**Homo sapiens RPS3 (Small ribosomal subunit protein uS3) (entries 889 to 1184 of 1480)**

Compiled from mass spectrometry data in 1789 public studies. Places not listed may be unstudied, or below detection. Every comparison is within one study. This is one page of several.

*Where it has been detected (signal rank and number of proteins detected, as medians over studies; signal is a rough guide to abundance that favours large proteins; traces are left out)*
motor cortex [rank 860 of 3000 (1 study)]
blood [rank 920 of 3400 (1 study)]
bronchoalveolar lavage fluid [rank 690 of 1900 (4 studies, 420 to 940)]
inner annulus fibrosus [rank 490 of 970 (1 study)]
sputum [rank 750 of 2200 (2 studies, 300 to 1200)]
saliva (microbial community with Homo sapiens) [rank 550 of 1100 (1 study)]
type 2 skeletal muscle fibers [rank 710 of 1900 (1 study)]
mammary xenograft tumor (Homo sapiens with Mus musculus) [rank 1500 of 8100 (1 study)]
saliva [rank 580 of 1200 (1 study)]
bile [rank 760 of 2000 (2 studies, 470 to 1100)]
frontal cortex [rank 1000 of 3700 (5 studies, 320 to 1700)]
cerebellar cortex [rank 570 of 1100 (2 studies, 130 to 1000)]
drain fluid [rank 660 of 1500 (1 study)]
left atrial appendage [rank 800 of 2200 (1 study)]
soleus muscle [rank 1200 of 4700 (2 studies, 400 to 2000)]
inner limiting membrane [rank 450 of 670 (1 study)]
surgical drain fluid [rank 720 of 1700 (1 study)]
tear fluid and conjunctival cells [rank 580 of 1100 (1 study)]
nucleus pulposus [rank 520 of 830 (1 study)]
parietal cortex [rank 1100 of 3700 (1 study)]
HEK293T cells (Homo sapiens with Human immunodeficiency virus 1) [rank 520 of 800 (1 study)]
PANC-1 and stellate cell co-culture [rank 880 of 2200 (1 study)]
skeletal muscle fibers [rank 880 of 2200 (7 studies, 470 to 1000)]
temporal lobe [rank 1200 of 3800 (1 study)]
dermal interstitial fluid [rank 680 of 1300 (1 study)]
medulla oblongata [rank 1000 of 2900 (1 study)]
gingival crevicular fluid [rank 570 of 880 (1 study)]
NP/inner annulus fibrosus [rank 610 of 990 (1 study)]
urine [rank 940 of 2300 (2 studies, 630 to 1200)]
cerebellum [rank 1200 of 3700 (5 studies, 530 to 1600)]
amygdala [rank 840 of 1700 (1 study)]
QH cells [rank 1200 of 3500 (1 study)]
adrenal medulla [rank 1000 of 2400 (1 study)]
dorsolateral prefrontal cortex [rank 1100 of 2800 (1 study)]
seminal vesicle [rank 960 of 1800 (1 study)]
nasal secretions [rank 880 of 1400 (1 study)]
infected red blood cells (Plasmodium falciparum with Homo sapiens) [rank 1100 of 1900 (1 study)]
carotid artery [rank 1100 of 2200 (1 study)]
amniotic fluid cells [rank 1100 of 1800 (3 studies, 120 to 1100)]
feces (microbial community with Homo sapiens) [rank 1600 of 3000 (1 study)]
mammary epithelial and breast cancer cell lines [rank 2100 of 4300 (1 study)]
blood platelets [rank 2600 of 4100 (1 study)]

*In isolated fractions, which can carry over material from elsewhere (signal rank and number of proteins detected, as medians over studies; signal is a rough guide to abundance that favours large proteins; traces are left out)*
HEK293 cells, polysome fractions 9-10 [rank 2 of 2900 (1 study)]
HEK293 cells, polysome fractions 11-20 [rank 3 of 2300 (1 study)]
fibroblasts, ribosomes [rank 3 of 400 (1 study)]
HEK293F cells, sucrose cushion pellet [rank 8 of 2000 (1 study)]
melanoma cells, 40S ribosomal subunits [rank 4 of 460 (1 study)]
Expi293F cells, ribosomes [rank 5 of 410 (1 study)]
HT-1197 cells, amyloid fraction [rank 11 of 1500 (1 study)]
IMR-90 cells, insoluble fraction [rank 25 of 7300 (1 study)]
BEL-1 cells, cell surface [rank 16 of 2300 (1 study)]
T24 cells, extracellular matrix [rank 11 of 880 (1 study)]
KOPN-8 cells, cell surface [rank 19 of 2100 (1 study)]
RT4 cells, amyloid fraction [rank 15 of 1300 (1 study)]
BV-173 cells, cell surface [rank 22 of 2500 (1 study)]
EBV B lymphoblastoid cells, cell surface [rank 23 of 2700 (1 study)]
L363 cells, cell surface [rank 24 of 3000 (1 study)]
16HBE14o- cells, extracellular vesicles [rank 13 of 830 (1 study)]
RPMI 8226 cells, cell surface [rank 24 of 2900 (2 studies, 16 to 33)]
ARH-77 cells, cell surface [rank 24 of 2500 (1 study)]
endothelial cells, extracellular vesicles [rank 16 of 1100 (1 study)]
metastatic melanoma tissue, extracellular vesicles [rank 39 of 6000 (1 study)]
fibroblasts, organelles [rank 41 of 6700 (1 study)]
fibroblasts, organelles (Homo sapiens with Murine respirovirus) [rank 42 of 6700 (1 study)]
BEAS-2B cells, cytoplasm [rank 34 of 3800 (1 study)]
engineered vascular tissue, ECM-enriched extract (guanidine) [rank 55 of 7800 (1 study)]
RS4;11 cells, cell surface [rank 32 of 2600 (1 study)]
melanoma cells, 80S monosomes [rank 11 of 250 (1 study)]
umbilical vein endothelial cells, mitochondria [rank 38 of 2900 (1 study)]
SEM cells, cell surface [rank 36 of 2400 (1 study)]
mammary epithelial cells, ribosomes [rank 22 of 880 (1 study)]
TOM-1 cells, cell surface [rank 36 of 2300 (1 study)]
monocyte-derived macrophages, cell surface [rank 23 of 890 (1 study)]
REH cells, cell surface [rank 37 of 2300 (1 study)]
NCI-H358 tumoroids, extracellular matrix extract [rank 39 of 2500 (1 study)]
rhabdomyosarcoma cells, membranes [rank 54 of 4500 (1 study)]
UM-UC-3 cells, extracellular matrix [rank 21 of 650 (1 study)]
SUP-B15 cells, cell surface [rank 40 of 2300 (1 study)]
MDS-L cells, nucleus [rank 42 of 2400 (1 study)]
iPSC-derived cardiac fibroblast matrix, decellularized extracellular matrix [rank 65 of 5700 (1 study)]
melanoma cells, 60S ribosomal subunits [rank 12 of 200 (1 study)]
SW1353 cells, ribosomes [rank 17 of 360 (1 study)]
HEK293F cells, cytoplasm [rank 68 of 5700 (1 study)]
J82 cells, extracellular matrix [rank 19 of 430 (1 study)]
Huh7 cells, polysomes (Homo sapiens with Zika virus) [rank 29 of 960 (1 study)]
trophectoderm stem cells, nanovesicles [rank 43 of 2100 (1 study)]
HEK293 cells, Sarkosyl-soluble fraction [rank 55 of 3300 (1 study)]
HEK293F cells, microsomes [rank 59 of 3500 (1 study)]
HEK293T cells, microsomes [rank 80 of 6400 (1 study)]
virions (Zaire ebolavirus with Homo sapiens) [rank 59 of 3300 (1 study)]
BLaER1 cells, chromatin [rank 71 of 4800 (1 study)]
OVCAR-8 cells, cell surface [rank 38 of 1300 (1 study)]
HEK293F cells, cytosol [rank 59 of 2900 (1 study)]
umbilical vein endothelial cells, mitochondria (Homo sapiens with Acinetobacter baumannii) [rank 56 of 2600 (1 study)]
AMO-1 cells, cell surface [rank 59 of 2600 (3 studies, 15 to 65)]
HIPEC cells, extracellular vesicles (Homo sapiens with Human betaherpesvirus 5) [rank 55 of 2300 (1 study)]
HUVEC, extracellular matrix deposit [rank 48 of 1700 (1 study)]
fetal cortex cerebroids, soluble ECM fraction [rank 64 of 2800 (1 study)]
MT-2 cells, culture medium (Homo sapiens with human T-lymphotropic virus 1) [rank 35 of 830 (1 study)]
MM.1S cells, cell surface [rank 67 of 2900 (1 study)]
KE-37 cells, centrosomes [rank 70 of 3000 (1 study)]
MDA-MB-231 cells, cytosol [rank 83 of 4200 (1 study)]
foreskin fibroblasts, cytoplasm [rank 100 of 5900 (1 study)]
KG-1a cells, SMA-resistant membranes [rank 68 of 2700 (1 study)]
RPE-1 cells, cell-derived extracellular matrix [rank 46 of 1200 (1 study)]
kidney organoids, extracellular matrix [rank 79 of 3500 (1 study)]
U2OS cells, microtubule-enriched residue [rank 72 of 2800 (1 study)]
vascular smooth muscle cells, extracellular vesicles [rank 66 of 2300 (2 studies, 65 to 67)]
pancreatic cancer cell lines, cell surface [rank 82 of 3600 (1 study)]
T128 cells, cell surface [rank 73 of 2800 (1 study)]
HEK293T cells, extracellular vesicles [rank 68 of 2300 (4 studies, 59 to 150)]
HEK293 cells, soluble fraction [rank 93 of 4300 (1 study)]
C-33 A cells, cytoplasm [rank 68 of 2300 (1 study)]
engineered vascular tissue, soluble extract [rank 130 of 8100 (1 study)]
kidney organoids, cellular fraction [rank 93 of 4100 (1 study)]
NCI-H358 cells in decellularized lung scaffold, extracellular matrix extract (Homo sapiens with Rattus norvegicus) [rank 79 of 3000 (1 study)]
myeloma plasma cells, cell surface [rank 66 of 2000 (1 study)]
SK-BR-3 cells, membranes [rank 73 of 2500 (1 study)]
HEK293 cells, extracellular vesicles [rank 41 of 770 (1 study)]
AC16 cells, extracellular vesicles [rank 67 of 2000 (1 study)]
Expi293F cells, extracellular vesicles [rank 80 of 2900 (1 study)]
BxPC-3 cells, extracellular vesicles [rank 92 of 3600 (2 studies, 43 to 140)]
HIPEC cells, extracellular vesicles [rank 72 of 2200 (1 study)]
SK-OV-3 cells, extracellular vesicles [rank 53 of 1200 (1 study)]
SH-SY5Y cells, extracellular neuromelanin-like granules [rank 68 of 1900 (1 study)]
K562 cells, lysosomes [rank 100 of 3700 (1 study)]
MOLM-14 cells, extracellular vesicles [rank 88 of 2800 (1 study)]
HEK293T cells, polyG inclusions [rank 38 of 520 (1 study)]
MEG-01 cells, secretome [rank 82 of 2300 (1 study)]
myoblasts, membranes [rank 93 of 3000 (1 study)]
Huh7 cells, polysomes (Homo sapiens with Dengue virus) [rank 51 of 880 (1 study)]
Huh7 cells, polysomes [rank 55 of 990 (1 study)]
CD138+ myeloma plasma cells, cell surface [rank 40 of 510 (1 study)]
HPDE6-C7 cells, cell-derived extracellular matrix [rank 43 of 570 (1 study)]
HEK293 cells, cytosol [rank 84 of 2200 (2 studies, 48 to 120)]
SiHa cells, cytoplasm [rank 84 of 2200 (1 study)]
induced pluripotent stem cells, mitochondria-enriched membranes [rank 100 of 3300 (1 study)]
U2OS cells, SDS-insoluble fraction [rank 58 of 1000 (1 study)]
breast fibroblasts, extracellular vesicles [rank 63 of 1100 (1 study)]
K562 cells, extracellular vesicles [rank 78 of 1700 (2 studies, 69 to 87)]
K562 cells, lysosomal insoluble fraction [rank 110 of 3600 (1 study)]
liver, microsomes [rank 120 of 3800 (1 study)]
HCT116 cells, extracellular vesicles [rank 82 of 1800 (1 study)]
U-87 MG cells, histones [rank 35 of 320 (1 study)]
BEAS-2B cells, nucleus [rank 120 of 3600 (1 study)]
PC-3 cells, extracellular vesicles [rank 120 of 3600 (1 study)]
Huh7 cells, polysomes (Homo sapiens with Poliovirus) [rank 63 of 990 (1 study)]
HAP1 cells, mitochondria [rank 100 of 2700 (1 study)]
HEK293 cells, exported nanoparticle-condensate complexes [rank 100 of 2500 (1 study)]
fibroblasts, nucleus [rank 160 of 6600 (1 study)]
Jurkat cells, extracellular vesicles [rank 110 of 3100 (2 studies, 110 to 120)]
Jurkat cells, nucleus [rank 89 of 1900 (1 study)]
K562 cells, NP-40-soluble fraction [rank 150 of 5400 (1 study)]
MIA PaCa-2 cells, membranes [rank 98 of 2300 (1 study)]
BJ fibroblasts, protein aggregates [rank 81 of 1500 (1 study)]
16HBE14o- cells, microvesicles (Homo sapiens with Mycobacteroides abscessus) [rank 140 of 4500 (1 study)]
fibroblasts, nucleus (Homo sapiens with Murine respirovirus) [rank 170 of 6600 (1 study)]
HEK293 cells, chromatin [rank 140 of 4500 (1 study)]
IGR37 cells, insoluble secretome fraction [rank 44 of 420 (1 study)]
HEK293T cells, virus-like particles [rank 27 of 150 (1 study)]
RPE1 cells, DNA-protein cross-links [rank 100 of 2200 (1 study)]
bone marrow mesenchymal stromal cells, culture medium [rank 97 of 1900 (1 study)]
SH-SY5Y cells, cell surface [rank 110 of 2300 (1 study)]
A549 cells, nucleus [rank 88 of 1500 (1 study)]
lung fibroblasts, extracellular matrix [rank 67 of 850 (1 study)]
SHEP21N cells, membranes [rank 130 of 3200 (1 study)]
activated naive B cells, cytoplasm [rank 56 of 560 (1 study)]
AGS cells, extracellular vesicles (Homo sapiens with Helicobacter pylori) [rank 95 of 1600 (1 study)]
iPSC-derived astrocytes, extracellular vesicles (Homo sapiens with JC polyomavirus) [rank 140 of 3600 (1 study)]
prostate cancer cells, culture medium [rank 150 of 3600 (2 studies, 94 to 200)]
brain microvascular endothelial cells, extracellular vesicles [rank 96 of 1500 (3 studies, 78 to 99)]
colorectal cancer cell lines, culture medium [rank 160 of 4100 (1 study)]
substantia nigra, neuromelanin granules [rank 100 of 1800 (1 study)]
HEK293T cells, FUS droplets [rank 120 of 2400 (1 study)]
dental pulp stem cells, culture medium [rank 120 of 2300 (1 study)]
THP-1 cells, culture medium [rank 110 of 2000 (1 study)]
16HBE14o- cells, microvesicles [rank 160 of 3800 (1 study)]
OMM2.5 cells, extracellular vesicles [rank 100 of 1600 (1 study)]
stem cells from human exfoliated deciduous teeth, culture medium [rank 120 of 2100 (1 study)]
PNT2 cells, membranes [rank 140 of 3000 (1 study)]
breast cancer bone metastatic cells, Dact1 condensates [rank 84 of 1100 (1 study)]
LAPC-4 cells, extracellular vesicles [rank 190 of 5600 (1 study)]
HL-60 cells, SMA-resistant membranes [rank 95 of 1400 (1 study)]
HEK293 cells, culture medium [rank 130 of 2500 (1 study)]
MCF-7 cells, extracellular vesicles [rank 120 of 2000 (4 studies, 50 to 240)]
HCT116 cells, membranes [rank 150 of 3100 (2 studies, 93 to 200)]
H1299 cells, nuclear inclusions [rank 150 of 3300 (1 study)]
podocytes, integrin adhesion complexes [rank 44 of 280 (1 study)]
pancreatic cancer stem cells, culture medium [rank 100 of 1400 (1 study)]
KM12L4a cells, culture medium [rank 140 of 2700 (1 study)]
HCT116 cells, nucleus [rank 150 of 3100 (4 studies, 120 to 270)]
U937 cells, culture medium [rank 130 of 2100 (1 study)]
pancreatic cancer cells, culture medium [rank 100 of 1300 (1 study)]
HT-29 cells, extracellular vesicles [rank 140 of 2300 (1 study)]
OE21 cells, culture medium [rank 98 of 1200 (1 study)]
U2OS cells, mitochondria-enriched membranes [rank 180 of 3900 (1 study)]
HEK293 cells, nucleoplasm [rank 170 of 3700 (2 studies, 110 to 230)]
appendix, lysosome-enriched fraction [rank 130 of 2100 (1 study)]
NGP cells, plasma membrane [rank 210 of 5500 (1 study)]
HCT116 cells, cytoplasm [rank 160 of 3000 (2 studies, 100 to 210)]
apoptotic bodies, extracellular vesicles [rank 140 of 2200 (1 study)]
HEK293T cells, SDS-insoluble fraction [rank 49 of 280 (1 study)]
LNCaP cells, extracellular vesicles [rank 180 of 3800 (1 study)]
H69AR cells, membranes [rank 89 of 830 (1 study)]
lung cancer cell lines, culture medium [rank 200 of 4100 (1 study)]
CD4+ T cells, extracellular vesicles [rank 99 of 1000 (1 study)]
cancer-associated fibroblasts, culture medium [rank 200 of 4100 (1 study)]
Huh7 cells, culture medium [rank 120 of 1400 (1 study)]
U2OS cells, nucleus [rank 160 of 2300 (2 studies, 120 to 190)]
COLO 205 cells, extracellular vesicles [rank 150 of 2100 (1 study)]
KBM-7 cells, chromatin [rank 190 of 3200 (1 study)]
LoVo cells, extracellular vesicles [rank 150 of 2000 (1 study)]
virions (Human betaherpesvirus 5 with Homo sapiens) [rank 160 of 2300 (2 studies, 120 to 200)]
Huh7 cells, cytoplasm [rank 260 of 5700 (1 study)]
cerebral cortex, microvessels [rank 260 of 6100 (1 study)]
Jurkat cells, SMA-resistant membranes [rank 130 of 1500 (1 study)]
brain microvascular endothelial cells, extracellular vesicles (Homo sapiens with Escherichia coli) [rank 120 of 1200 (1 study)]
brain microvessels, microvessels [rank 140 of 1600 (1 study)]
PC-3 cells, membranes [rank 240 of 4600 (1 study)]
lung, soluble fraction [rank 170 of 2300 (1 study)]
trophectoderm stem cells, extracellular vesicles [rank 170 of 2300 (1 study)]
pancreatic stellate cells, culture medium [rank 170 of 2100 (1 study)]
SH-SY5Y cells, plasma membrane [rank 250 of 4600 (1 study)]
induced pluripotent stem cells, culture medium [rank 140 of 1600 (1 study)]
MIA PaCa-2 cells, cell surface [rank 130 of 1300 (1 study)]
adipocytes, extracellular vesicles [rank 110 of 920 (1 study)]
NCCIT cells, membranes [rank 220 of 3400 (1 study)]
MRC-5 cells, membranes [rank 160 of 1800 (2 studies, 130 to 190)]
iPSC-derived cortical neurons, insoluble fraction [rank 210 of 3200 (1 study)]
iPSC-derived astrocytes, extracellular vesicles [rank 230 of 3600 (1 study)]
MHCCLM3 cells, extracellular vesicles [rank 140 of 1500 (1 study)]
fibroblasts, mitochondria-enriched membranes [rank 210 of 3100 (1 study)]
substantia nigra pars compacta, neuromelanin granules [rank 130 of 1200 (1 study)]
MDA-MB-468 cells, culture medium [rank 190 of 2400 (1 study)]
DiFi cells, extracellular nanoparticles [rank 140 of 1300 (1 study)]
PLB-985 cells, extracellular vesicles (Homo sapiens with Aspergillus fumigatus) [rank 150 of 1500 (1 study)]
MDA-MB-231 cells, extracellular vesicles [rank 170 of 1900 (5 studies, 110 to 390)]
PLB-985 cells, extracellular vesicles [rank 150 of 1500 (1 study)]
natural killer cells, extracellular vesicles [rank 100 of 700 (1 study)]
liver, low-speed pellet [rank 240 of 3600 (1 study)]
dermal fibroblasts, extracellular matrix [rank 150 of 1400 (1 study)]
HEK293F cells, nucleus [rank 290 of 5100 (1 study)]
U2OS cells, mitochondrial membranes [rank 240 of 3600 (1 study)]
neuroblastoma tumoroids, culture medium [rank 140 of 1200 (1 study)]
AGS cells, extracellular vesicles [rank 160 of 1400 (1 study)]
naive pluripotent stem cells, chromatin [rank 310 of 5600 (1 study)]
SK-N-BE(2)-C cells, plasma membrane [rank 290 of 4900 (1 study)]
gastric mucus, mucus [rank 130 of 970 (1 study)]
breast adipose tissue, extracellular vesicles [rank 200 of 2300 (1 study)]
endothelial cells, soluble fraction [rank 98 of 530 (1 study)]
fetal cortex cerebroids, insoluble extracellular matrix fraction [rank 220 of 2500 (1 study)]
MOLM-13 cells, mitochondria [rank 200 of 2100 (1 study)]
spinal cord, synaptoneurosomes [rank 330 of 5500 (1 study)]
IMR-90 cells, lysosomes [rank 160 of 1300 (1 study)]
SW480 cells, extracellular vesicles [rank 180 of 1600 (2 studies, 120 to 240)]
lung, insoluble fraction [rank 170 of 1400 (1 study)]
pancreatic cancer cell lines, culture medium [rank 250 of 2900 (2 studies, 140 to 360)]
MHCC97L cells, extracellular vesicles [rank 180 of 1500 (1 study)]
breast, extracellular matrix [rank 110 of 540 (1 study)]
NALM-6 cells, SMA-resistant membranes [rank 110 of 580 (1 study)]
KU812 cells, RNA-binding proteome [rank 180 of 1400 (1 study)]
MDA-MB-231 cells, sheddome supernatant [rank 210 of 2100 (1 study)]
HUVEC, extracellular vesicles (Homo sapiens with Zika virus) [rank 120 of 660 (1 study)]
activated naive B cells, membranes [rank 80 of 290 (1 study)]
glioblastoma cells, mitochondria-associated membranes [rank 410 of 7500 (1 study)]
HL-60 cells, nucleus [rank 190 of 1600 (2 studies, 130 to 250)]
H1975 cells, culture medium [rank 160 of 1200 (1 study)]
foreskin fibroblasts, nucleus [rank 320 of 4500 (1 study)]
CD8+ T cells, extracellular vesicles [rank 120 of 580 (1 study)]
K562 cells, SMA-resistant membranes [rank 130 of 710 (1 study)]
endothelial cell-pericyte junctions, cell-cell junctions [rank 120 of 630 (1 study)]
IMR-5 cells, plasma membrane [rank 330 of 4500 (1 study)]
fetal cortex cerebroids, cellular CHAPS-soluble fraction [rank 250 of 2700 (1 study)]
MIHA cells, extracellular vesicles [rank 210 of 1800 (1 study)]
trophectoderm stem cells, cell surface [rank 160 of 1000 (1 study)]
skin, amyloid fibril extract [rank 210 of 1900 (1 study)]
skin, soluble ECM extract [rank 130 of 700 (1 study)]
C91/PL cells, virions (Homo sapiens with Human T-lymphotropic virus 1) [rank 230 of 2100 (1 study)]
HF-TERT fibroblasts, cell surface (Homo sapiens with human cytomegalovirus) [rank 210 of 1700 (1 study)]
A549 cells, culture medium [rank 270 of 2900 (2 studies, 180 to 370)]
A549 cells, early endosomes (Homo sapiens with Influenza A virus) [rank 440 of 7400 (1 study)]
ASC52telo cells, extracellular vesicles [rank 310 of 3700 (1 study)]
HBEC3-KT cells, culture medium [rank 110 of 460 (1 study)]
MT-2 cells, extracellular vesicles (Homo sapiens with human T-lymphotropic virus 1) [rank 120 of 570 (1 study)]
cancer-associated myofibroblasts, culture medium [rank 170 of 1000 (1 study)]
SU-DHL-5 cells, chromatin [rank 310 of 3400 (1 study)]
BxPC-3 cells, extracellular vesicles (Homo sapiens with Rattus norvegicus) [rank 170 of 960 (1 study)]
ARPE-19 cells, extracellular vesicles [rank 230 of 1700 (1 study)]
mesenchymal stromal cells, extracellular vesicles [rank 260 of 2200 (1 study)]
Caco-2 cells, extracellular vesicles [rank 230 of 1700 (1 study)]
cardiac progenitor cells, extracellular vesicles [rank 160 of 880 (1 study)]
HCT116 cells, nucleoli [rank 170 of 970 (1 study)]
U2OS cells, chromatin [rank 340 of 3600 (2 studies, 310 to 370)]
THP-1 macrophages, culture medium [rank 160 of 820 (2 studies, 120 to 210)]
cerebral cortex, synaptoneurosomes [rank 420 of 5400 (1 study)]
amniotic epithelial cells, culture medium [rank 170 of 890 (1 study)]